**Tnfrsf1b – Tumor necrosis factor receptor superfamily member 1B, Mus musculus**

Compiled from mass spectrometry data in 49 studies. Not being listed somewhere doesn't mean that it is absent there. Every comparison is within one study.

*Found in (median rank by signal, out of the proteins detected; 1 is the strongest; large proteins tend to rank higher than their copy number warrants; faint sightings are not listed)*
- bronchoalveolar lavage fluid | no. 550 of 1300 (2 studies, 310 to 790)
- induced regulatory T cells | no. 2200 of 3800 (1 study)
- natural killer cells | no. 2600 of 4600 (2 studies, 2200 to 3000)
- RAW264.7 cells | no. 2900 of 4900 (1 study)
- lung neutrophils | no. 2700 of 4200 (1 study)
- cytotoxic T cells | no. 3300 of 5700 (2 studies, 2800 to 3900)
- E0771 cells | no. 3500 of 6000 (1 study)
- CD8+ T cells | no. 3800 of 7100 (5 studies, 3100 to 5300)
- bone marrow-derived macrophages | no. 3700 of 6200 (6 studies, 2200 to 4600)
- spinal cord macrophages | no. 4700 of 8400 (1 study)
- IMG microglial cells | no. 4600 of 7700 (2 studies, 4300 to 4800)
- microglia | no. 4200 of 6300 (3 studies, 2800 to 5000)
- pancreatic cancer cells | no. 4500 of 7100 (1 study)
- ML-1 cells | no. 4500 of 7000 (1 study)
- cultured microglia | no. 4800 of 7000 (1 study)
- Th2 cells | no. 4900 of 7100 (1 study)

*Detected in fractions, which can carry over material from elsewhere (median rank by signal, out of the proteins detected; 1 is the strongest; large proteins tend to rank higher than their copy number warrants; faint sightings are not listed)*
- 9091 pancreatic cancer cells, culture medium | no. 670 of 2700 (1 study)
- gonadal white adipocytes, culture medium | no. 2000 of 6900 (1 study)

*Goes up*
- LPS (4 h) vs saline — top7-abundant-protein-depleted plasma of C57BL/6J mice — 5.7x (n=3)
- methyl beta-cyclodextrin (6 h) vs vehicle — membrane fraction of bone marrow cells from INR leukemic mice cultured ex vivo — 2x (n=3)
- Compound 27 Elovl1 inhibitor (7 days) vs vehicle — membrane fraction of bone marrow cells from INR leukemic mice co-cultured with bone marrow endothelial cells — 2x (n=3)
- M1 polarisation vs M0, wild-type macrophages — conditioned medium (secretome) of cultured wild-type mouse bone marrow-derived macrophages — quantified only in WT M1 (n=4)
- LPS (10 ng/ml, 24 h) vs untreated — bone marrow-derived macrophages differentiated in vitro with M-CSF from C57BL/6J mice — 2.4x (n=4)
- LPS vs unstimulated — neutrophil extracellular traps released by mouse bone marrow neutrophils — 2.5x (n=3)
- FOXK1 overexpression vs empty vector, both activated with CD3/CD28 for 24 h — primary CD4+ T cells from mice transduced with a Foxk1 vector vs primary CD4+ T cells from mice transduced with an empty vector — 1.7x (n=4)
- CD3/CD28 activation for 48 h vs non-stimulated, empty vector — primary CD4+ T cells from mice transduced with an empty vector — 2.4x (n=4)
- CD3/CD28 stimulation for 48 h vs not stimulated, Foxk1 knockout — CD8+ T cells from wild-type mice — 3.1x (n=4)
- wild-type C. rodentium-attached cells (6 dpi) vs uninfected — EpCAM+ colonic epithelial cells sorted from distal colon of C57BL/6 mice — 4.3x (n=3)
- CRM12 C. rodentium-attached cells (6 dpi) vs uninfected — EpCAM+ colonic epithelial cells sorted from distal colon of C57BL/6 mice — 2.8x (n=3)
- LPS (24 h) vs untreated, in wild type cells — immortalized adult-derived mouse microglial (IMG) cells — 2x (n=3)
- LPS (24 h) vs untreated, in Kdm5b knockout cells — immortalized adult-derived mouse microglial (IMG) cells — 2x (n=3)
- LPS (200 ng/ml, 8 h) vs untreated — immortalized bone marrow-derived macrophages (iBMDMs) from mouse — quantified only in LPS (n=4)
- LPS (6 h) vs untreated — immortalised bone marrow-derived macrophages (iBMDM) from mice, control sgRNA — 2.9x (n=4)
- LPS (12 h) vs untreated — immortalised bone marrow-derived macrophages (iBMDM) from mice, control sgRNA — 3.3x (n=4)
- Pam3CSK4 priming then transfected Kdo2-lipid A vs untreated — immortalized bone-marrow-derived macrophages from mice — quantified only in Primed + Kdo2 (n=3)
- wild-type Citrobacter rodentium infection vs uninfected — intestinal epithelial cells isolated from the colon of mice — 4.4x (n=2)
- infection with Citrobacter rodentium lacking Map and EspF vs uninfected — intestinal epithelial cells isolated from the colon of mice — 2.2x (n=2)
- CDAHFD vs regular chow — liver of mice — 1.6x (n=6)
- LPS (100 ng/ml, 24 h) vs untrained — macrophages differentiated in culture from mouse Hoxb8 progenitors with M-CSF — 2.7x (n=4)
- poly(I:C) (10 µg/ml, 24 h) vs untrained — macrophages differentiated in culture from mouse Hoxb8 progenitors with M-CSF — 1.9x (n=4)
- IL-4 vs untreated — cultured primary mouse mast cells — 2.7x (n=4)
- IgE and IL-4 vs untreated — cultured primary mouse mast cells — 2.3x (n=4)
- IL-4 and IL-33 vs untreated — cultured primary mouse mast cells — 4.6x (n=4)
- IgE, IL-4 and IL-33 vs untreated — cultured primary mouse mast cells — 3x (n=4)
- osmotic stress (sucrose 450 mosm/L, 24 h) vs control medium, both mock transfected — mouse embryonic fibroblast (MEF) cells — 4.1x (n=5)
- osmotic stress (sucrose 450 mosm/L, 24 h) vs control medium, both Bpgm knockdown — mouse embryonic fibroblast (MEF) cells — 5.1x (n=5)

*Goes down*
- trametinib plus nintedanib (3 days) vs untreated — secreted proteins in concentrated culture supernatant of mouse 9091 pancreatic cancer cells — 8.2x (n=3)
- trametinib plus nintedanib (7 days) vs untreated — secreted proteins in concentrated culture supernatant of mouse 9091 pancreatic cancer cells — 8.2x (n=3)
- LPS plus dexamethasone vs LPS alone (24 h) — bone marrow-derived macrophages differentiated in vitro with M-CSF from C57BL/6J mice — 2.3x (n=4)
- Usp30 knockout vs wild type, IL-2 maintained — in vitro activated cytotoxic T lymphocytes from mouse, maintained in IL-2 — 2.4x (n=4)
- Usp30 knockout vs wild type, both restimulated with anti-CD3 for 4.5 h — in vitro activated cytotoxic T lymphocytes from mouse, maintained in IL-2 — 2.6x (n=4)
- 4.5 h anti-CD3 restimulation vs IL-2 only, wild type — in vitro activated cytotoxic T lymphocytes from mouse, maintained in IL-2 — 3.5x (n=4)
- 4.5 h anti-CD3 restimulation vs IL-2 only, Usp30 knockout — in vitro activated cytotoxic T lymphocytes from mouse, maintained in IL-2 — 3.9x (n=4)
- medium from Atg7 knockout adipocytes vs medium from wild type adipocytes, both on high-fat diet — medium conditioned for 24 h by gonadal white adipose tissue adipocytes from high-fat-diet-fed mice — 4.2x (n=4)

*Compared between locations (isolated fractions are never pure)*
- MoVes vs small EVs — extracellular vesicles from mouse 4T1 breast cancer cells — 1.8x higher (n=3)
- MoVes vs large EVs — extracellular vesicles from mouse 4T1 breast cancer cells — 3.5x higher (n=3)
- TIS vs parental cell lysate — Mus musculus T-cell blasts — quantified only in CD4 TIS (n=3)
- exosomes vs parental cell lysate — Mus musculus T-cell blasts — quantified only in CD4 exosomes (n=3)
- TIS vs parental cell lysate — Mus musculus T-cell blasts — quantified only in CD8 TIS (n=3)